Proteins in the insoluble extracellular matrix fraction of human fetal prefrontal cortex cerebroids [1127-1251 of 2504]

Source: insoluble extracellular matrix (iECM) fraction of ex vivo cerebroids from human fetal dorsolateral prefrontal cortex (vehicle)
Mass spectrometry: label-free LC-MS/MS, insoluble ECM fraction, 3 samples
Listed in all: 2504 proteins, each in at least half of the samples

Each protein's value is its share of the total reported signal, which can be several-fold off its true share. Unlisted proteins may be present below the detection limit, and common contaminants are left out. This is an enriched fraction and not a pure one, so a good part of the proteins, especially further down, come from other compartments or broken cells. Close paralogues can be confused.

Aspartate aminotransferase, mitochondrial (GOT2) [P00505] | 49 ppm, known location: mitochondrion and cell membrane
1-acyl-sn-glycerol-3-phosphate acyltransferase epsilon (AGPAT5) [Q9NUQ2] | 49 ppm, known location: endoplasmic reticulum and nucleus
Exosome RNA helicase MTR4 (MTREX) [P42285] | 49 ppm, known location: nucleus and nucleoplasm
Dynamin-2 (DNM2) [P50570] | 49 ppm, known location: cytoplasm and cytoskeleton
Receptor expression-enhancing protein 5 (REEP5) [Q00765] | 49 ppm, known location: endoplasmic reticulum and sarcoplasmic reticulum membrane
Unconventional myosin-Ib (MYO1B) [O43795] | 49 ppm
Protein disulfide-isomerase (P4HB) [P07237] | 49 ppm, known location: endoplasmic reticulum and melanosome
Neurofibromin (NF1) [P21359] | 49 ppm, known location: nucleus and nucleolus
Lupus La protein (SSB) [P05455] | 49 ppm, known location: nucleus
Histone H3-7 (H3-7) [Q5TEC6] | 49 ppm, known location: nucleus and chromosome
Mevalonate kinase (MVK) [Q03426] | 49 ppm, known location: cytoplasm and peroxisome
Heat shock protein 75 kDa, mitochondrial (TRAP1) [Q12931] | 49 ppm, known location: mitochondrion
ER membrane protein complex subunit 1 (EMC1) [Q8N766] | 49 ppm, known location: endoplasmic reticulum
Serine/threonine-protein phosphatase 4 regulatory subunit 1 (PPP4R1) [Q8TF05] | 49 ppm
Guided entry of tail-anchored proteins factor CAMLG (CAMLG) [P49069] | 49 ppm, known location: endoplasmic reticulum
Growth hormone-inducible transmembrane protein (GHITM) [Q9H3K2] | 49 ppm, known location: mitochondrion
Clavesin-2 (CLVS2) [Q5SYC1] | 49 ppm, known location: Golgi and cytoplasmic vesicle
Tubulin-specific chaperone E (TBCE) [Q15813] | 48 ppm, known location: cytoplasm and cytoskeleton
Thioredoxin (TXN) [P10599] | 48 ppm, known location: nucleus and cytoplasm
Ubiquitin carboxyl-terminal hydrolase 47 (USP47) [Q96K76] | 48 ppm, known location: cytoplasm
Quinone oxidoreductase (CRYZ) [Q08257] | 48 ppm, known location: cytoplasm
Large ribosomal subunit protein uL11 (RPL12) [P30050] | 48 ppm, known location: cytoplasm
Staphylococcal nuclease domain-containing protein 1 (SND1) [Q7KZF4] | 48 ppm, known location: cytoplasm and nucleus
Neurofilament medium polypeptide (NEFM) [P07197] | 48 ppm, known location: cytoplasm and cytoskeleton
Thyroid hormone receptor-associated protein 3 (THRAP3) [Q9Y2W1] | 48 ppm, known location: nucleus and nucleoplasm
Spermatid perinuclear RNA-binding protein (STRBP) [Q96SI9] | 48 ppm, known location: cytoplasm
Kinesin-like protein KIF21A (KIF21A) [Q7Z4S6] | 48 ppm, known location: cytoplasm and cytoskeleton
Phosphomevalonate kinase (PMVK) [Q15126] | 48 ppm, known location: cytoplasm and cytosol
Sorbitol dehydrogenase (SORD) [Q00796] | 47 ppm, known location: mitochondrion and cell projection
Septin-2 (SEPTIN2) [Q15019] | 47 ppm, known location: cytoplasm and cytoskeleton
Spermidine synthase (SRM) [P19623] | 47 ppm
Protein NDRG3 (NDRG3) [Q9UGV2] | 47 ppm
GRIP1-associated protein 1 (GRIPAP1) [Q4V328] | 47 ppm, known location: early endosome membrane and recycling endosome membrane
E3 ubiquitin-protein ligase TRIP12 (TRIP12) [Q14669] | 47 ppm, known location: nucleus and nucleoplasm
26S proteasome regulatory subunit 6A (PSMC3) [P17980] | 47 ppm, known location: cytoplasm and nucleus
Protein argonaute-3 (AGO3) [Q9H9G7] | 47 ppm, known location: cytoplasm and p-body
Actin-related protein 2/3 complex subunit 3 (ARPC3) [O15145] | 47 ppm, known location: cytoplasm and cytoskeleton
rRNA 2'-O-methyltransferase fibrillarin (FBL) [P22087] | 47 ppm, known location: nucleus and nucleolus
Tripartite motif-containing protein 2 (TRIM2) [Q9C040] | 47 ppm, known location: cytoplasm
Immediate early response 3-interacting protein 1 (IER3IP1) [Q9Y5U9] | 47 ppm, known location: endoplasmic reticulum
Probable global transcription activator SNF2L1 (SMARCA1) [B7ZLQ5] | 47 ppm
Inositol-3-phosphate synthase 1 (ISYNA1) [Q9NPH2] | 47 ppm, known location: cytoplasm
Trafficking protein particle complex subunit 3 (TRAPPC3) [O43617] | 47 ppm, known location: Golgi and endoplasmic reticulum
Protein phosphatase 1L (PPM1L) [Q5SGD2] | 46 ppm, known location: membrane
Stearoyl-CoA desaturase (SCD) [O00767] | 46 ppm, known location: endoplasmic reticulum
Regulator of chromosome condensation (RCC1) [P18754] | 46 ppm, seen in 2 of 3, known location: nucleus and chromosome
Prefoldin subunit 2 (PFDN2) [Q9UHV9] | 46 ppm, known location: nucleus and cytoplasm
Unconventional myosin-Vb (MYO5B) [Q9ULV0] | 46 ppm, known location: cytoplasm
Cleavage and polyadenylation specificity factor subunit 1 (CPSF1) [Q10570] | 46 ppm, known location: nucleus and nucleoplasm
Cleavage and polyadenylation specificity factor subunit 5 (NUDT21) [O43809] | 46 ppm, known location: nucleus and cytoplasm
Xaa-Pro aminopeptidase 1 (XPNPEP1) [Q9NQW7] | 46 ppm, known location: cytoplasm and cytosol
Prostaglandin E synthase 3 (PTGES3) [A0A087WYT3] | 46 ppm
Endophilin-A2 (SH3GL1) [Q99961] | 46 ppm, known location: cytoplasm and early endosome membrane
RNA transcription, translation and transport factor protein (RTRAF) [Q9Y224] | 46 ppm, known location: nucleus and cytoplasm
DnaJ homolog subfamily C member 11 (DNAJC11) [Q9NVH1] | 46 ppm, known location: mitochondrion
Pre-mRNA-splicing factor SYF1 (XAB2) [Q9HCS7] | 46 ppm, known location: nucleus
Ras-related protein Rab-2B (RAB2B) [Q8WUD1] | 46 ppm, known location: cell membrane and endoplasmic reticulum
ATP-binding cassette sub-family E member 1 (ABCE1) [P61221] | 45 ppm, known location: cytoplasm and mitochondrion
cAMP-dependent protein kinase catalytic subunit alpha (PRKACA) [P17612] | 45 ppm, known location: cytoplasm and cell membrane
Hypoxia up-regulated protein 1 (HYOU1) [Q9Y4L1] | 45 ppm, known location: endoplasmic reticulum
N-terminal kinase-like protein (SCYL1) [Q96KG9] | 45 ppm, known location: cytoplasm and cytoskeleton
Sister chromatid cohesion protein PDS5 homolog A (PDS5A) [Q29RF7] | 45 ppm, known location: nucleus
Phosphatidylinositol transfer protein beta isoform (PITPNB) [A0A0A0MSW4] | 45 ppm
Pannexin-1 (PANX1) [Q96RD7] | 45 ppm, known location: cell membrane and endoplasmic reticulum
Serine/threonine-protein phosphatase 6 catalytic subunit (PPP6C) [O00743] | 45 ppm, known location: mitochondrion and cytoplasm
E3 UFM1-protein ligase 1 (UFL1) [O94874] | 45 ppm, known location: endoplasmic reticulum and cytoplasm
Kinectin (KTN1) [Q86UP2] | 45 ppm, known location: endoplasmic reticulum
Developmentally-regulated GTP-binding protein 2 (DRG2) [P55039] | 45 ppm, known location: nucleus and cytoplasm
Dual specificity tyrosine-phosphorylation-regulated kinase 1A (DYRK1A) [Q13627] | 44 ppm, known location: nucleus
Chromobox protein homolog 5 (CBX5) [P45973] | 44 ppm, known location: nucleus and chromosome
Gephyrin (GPHN) [F5H039] | 44 ppm
Small ribosomal subunit protein eS25 (RPS25) [P62851] | 44 ppm, known location: cytoplasm
Glypican-1 (GPC1) [P35052] | 44 ppm, known location: cell membrane and endosome
Nuclear receptor-binding protein (NRBP1) [F8W6G1] | 44 ppm
ARF GTPase-activating protein GIT1 (GIT1) [Q9Y2X7] | 44 ppm, known location: cytoplasm and synapse
Cathepsin D (CTSD) [P07339] | 44 ppm, known location: lysosome and melanosome
NADH-ubiquinone oxidoreductase chain 1 (MT-ND1) [P03886] | 44 ppm, known location: mitochondrion
Small nuclear ribonucleoprotein-associated proteins B and B' (SNRPB) [P14678] | 44 ppm, known location: cytoplasm and cytosol
Histone-binding protein RBBP4 (RBBP4) [Q09028] | 44 ppm, known location: nucleus and chromosome
Electrogenic aspartate/glutamate antiporter SLC25A13, mitochondrial (SLC25A13) [Q9UJS0] | 44 ppm, known location: mitochondrion
RNA-binding protein 4 (RBM4) [Q9BWF3] | 44 ppm, known location: nucleus and nucleolus
Metaxin-2 (MTX2) [O75431] | 43 ppm, known location: mitochondrion
Abl interactor 2 (ABI2) [F8WAL6] | 43 ppm
Translocator protein (TSPO) [P30536] | 43 ppm, known location: mitochondrion
Peptidyl-prolyl cis-trans isomerase NIMA-interacting 1 (PIN1) [Q13526] | 43 ppm, known location: nucleus and cytoplasm
Methylmalonate-semialdehyde/malonate-semialdehyde dehydrogenase [acylating], mitochondrial (ALDH6A1) [Q02252] | 43 ppm, known location: mitochondrion
Deubiquitinating protein VCPIP1 (VCPIP1) [Q96JH7] | 43 ppm, known location: nucleus and cytoplasm
Elongation factor-like GTPase 1 (EFL1) [Q7Z2Z2] | 43 ppm
RNA binding protein fox-1 homolog (RBFOX1) [J3KNW3] | 43 ppm
Protein arginine N-methyltransferase 1 (PRMT1) [Q99873] | 43 ppm, known location: nucleus and nucleoplasm
4'-phosphopantetheine phosphatase (PANK4) [Q9NVE7] | 43 ppm, known location: cytoplasm
Plasma membrane calcium-transporting ATPase 1 (ATP2B1) [P20020] | 43 ppm, known location: cell membrane and basolateral cell membrane
CCR4-NOT transcription complex subunit 9 (CNOT9) [Q92600] | 43 ppm, known location: nucleus and cytoplasm
Guanine nucleotide-binding protein G(I)/G(S)/G(O) subunit gamma-4 (GNG4) [P50150] | 43 ppm, known location: cell membrane
Atlastin-3 (ATL3) [Q6DD88] | 43 ppm, known location: endoplasmic reticulum
NADH dehydrogenase [ubiquinone] 1 beta subcomplex subunit 5, mitochondrial (NDUFB5) [H0Y886] | 42 ppm
Large ribosomal subunit protein eL19 (RPL19) [P84098] | 42 ppm, known location: cytoplasm
Secreted frizzled-related protein 1 (SFRP1) [Q8N474] | 42 ppm, known location: secreted
RNA-binding protein 10 (RBM10) [P98175] | 42 ppm, known location: nucleus
Serine/threonine-protein kinase TBK1 (TBK1) [Q9UHD2] | 42 ppm, known location: cytoplasm
Replication protein A 70 kDa DNA-binding subunit (RPA1) [P27694] | 42 ppm, known location: nucleus and pml body
Hsp70-binding protein 1 (HSPBP1) [Q9NZL4] | 42 ppm
Transmembrane 9 superfamily member 4 (TM9SF4) [Q92544] | 42 ppm, known location: membrane and Golgi
Calcium-independent phospholipase A2-gamma (PNPLA8) [Q9NP80] | 42 ppm, known location: endoplasmic reticulum and mitochondrion
Mitochondrial pyruvate carrier 2 (MPC2) [O95563] | 42 ppm, known location: mitochondrion
Translocation protein SEC62 (SEC62) [Q99442] | 42 ppm, known location: endoplasmic reticulum
Tropomyosin alpha-3 chain (TPM3) [A0A087WWU8] | 42 ppm
Cell division cycle and apoptosis regulator protein 1 (CCAR1) [Q8IX12] | 42 ppm, known location: cytoplasm and perinuclear region
Large ribosomal subunit protein eL27 (RPL27) [P61353] | 42 ppm, known location: cytoplasm and cytosol
Cytosolic carboxypeptidase 1 (AGTPBP1) [J3KNS1] | 42 ppm
Outer mitochondrial transmembrane helix translocase (ATAD1) [Q8NBU5] | 41 ppm, known location: mitochondrion and peroxisome
Golgi-specific brefeldin A-resistance guanine nucleotide exchange factor 1 (GBF1) [Q92538] | 41 ppm, known location: Golgi and endoplasmic reticulum
Carbonyl reductase [NADPH] 1 (CBR1) [P16152] | 41 ppm, known location: cytoplasm
Small glutamine-rich tetratricopeptide repeat-containing protein alpha (SGTA) [O43765] | 41 ppm, known location: cytoplasm and nucleus
Protein SCAF8 (SCAF8) [A0A0A0MT33] | 41 ppm
WASH complex subunit 5 (WASHC5) [Q12768] | 41 ppm, known location: cytoplasm and cytosol
Active breakpoint cluster region-related protein (ABR) [A0A1C7CYZ0] | 41 ppm
Proteasome activator complex subunit 1 (PSME1) [Q06323] | 41 ppm
KH domain-containing, RNA-binding, signal transduction-associated protein 3 (KHDRBS3) [O75525] | 41 ppm, known location: nucleus
Nucleosome assembly protein 1-like 4 (NAP1L4) [Q99733] | 41 ppm, known location: nucleus and cytoplasm
Protein phosphatase methylesterase 1 (PPME1) [Q9Y570] | 41 ppm
Probable bifunctional dTTP/UTP pyrophosphatase/methyltransferase protein (ASMTL) [O95671] | 41 ppm
Talin-1 (TLN1) [Q9Y490] | 41 ppm, known location: cell projection and ruffle membrane
Protein RER1 (RER1) [O15258] | 40 ppm, known location: Golgi
Large ribosomal subunit protein P1 (RPLP1) [P05386] | 40 ppm